# Pseudomonas putida PP_3627 Uncharacterized protein

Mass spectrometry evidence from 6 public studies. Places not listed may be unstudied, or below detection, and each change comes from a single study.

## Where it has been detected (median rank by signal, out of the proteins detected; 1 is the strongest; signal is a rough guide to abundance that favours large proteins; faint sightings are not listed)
  cultured cells | no. 1300 of 2400 (4 studies, 1100 to 2100)

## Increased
  1 g/L isoprenol vs glucose [Pseudomonas putida KT2440 wild-type cells carrying plasmid pTE518]: quantified only in 1 g/L isoprenol (n=2)
  2 g/L isoprenol vs glucose [Pseudomonas putida KT2440 wild-type cells carrying plasmid pTE518]: quantified only in 2 g/L isoprenol (n=2)
  CRISPRi PP_0813+PP_0814+PP_0815 vs control strain [Pseudomonas putida KT2440 CRISPRi strains engineered for isoprenol production]: 2.4× (n=3)

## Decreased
  48 h vs 8 h in deepwell plates [Pseudomonas putida KT2440 engineered strain 2595]: quantified only in deepwell 8 h (n=3)
  50 uM PQQ vs DMSO, start-phase culture [Pseudomonas putida KT2440 cells]: 2.5× (n=4)